## yafJ Putative glutamine amidotransferase YafJ, Escherichia coli [Q47147]

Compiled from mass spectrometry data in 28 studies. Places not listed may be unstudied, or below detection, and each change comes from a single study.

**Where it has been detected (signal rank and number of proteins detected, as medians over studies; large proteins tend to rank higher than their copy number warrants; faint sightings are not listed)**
  cultured cells [#1100 of 2100 (24 studies, middle half 960 to 1300)]
  cultured cells (Escherichia coli with Escherichia virus T7) [#1300 of 2700 (1 study)]
  biofilm [#1600 of 2400 (1 study)]

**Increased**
  sdsR deletion vs wild type, in Escherichia coli K-12 MG1655 cells grown in Gutnick minimal medium and nitrogen-starved for 24 h: 1.3-fold (n=3)
  nitroxoline-resistant mutant M10 vs wild type, in Escherichia coli ATCC 25922 grown to early stationary phase in Mueller-Hinton broth: 1.5-fold (n=4)
  EPEC-1 infection (2 h) vs uninfected, in human SNU-C5 colorectal cancer cells: 11-fold (n=2)
  EPEC-2 infection (2 h) vs uninfected, in human SNU-C5 colorectal cancer cells: 9.4-fold (n=2)
  EPEC-1 TirAA infection (2 h) vs uninfected, in human SNU-C5 colorectal cancer cells: 14-fold (n=2)

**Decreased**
  hfq deletion vs wild type, in Escherichia coli K-12 MG1655 cells grown in Gutnick minimal medium and nitrogen-starved for 24 h: 1.3-fold (n=3)
  glucose plus casamino acids vs glucose only, wild type, in Escherichia coli BW25113 cells grown in M9 minimal medium: quantified only in WT glucose (n=3)